# Gallus gallus CKAP4 – Uncharacterized protein

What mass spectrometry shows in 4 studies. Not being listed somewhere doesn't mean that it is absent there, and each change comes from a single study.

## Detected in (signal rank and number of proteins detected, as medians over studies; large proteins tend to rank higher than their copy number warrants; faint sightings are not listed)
* bursa of Fabricius (Gallus gallus with Reticuloendotheliosis virus) — no. 640 of 5600 (1 study)
* midbrain — no. 760 of 5800 (1 study)

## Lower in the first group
* day 6 vs day 1 of chondrogenic culture, in chondrogenic micromass cultures from chicken embryonic limb bud chondroprogenitor cells: 2.5-fold (n=3)

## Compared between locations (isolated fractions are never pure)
* migrasomes (collagen) vs cell body, in Gallus gallus embryo cells: 5.3-fold higher (n=3)
* migrasomes (trypsin) vs cell body, in Gallus gallus embryo cells: 4.8-fold higher (n=2)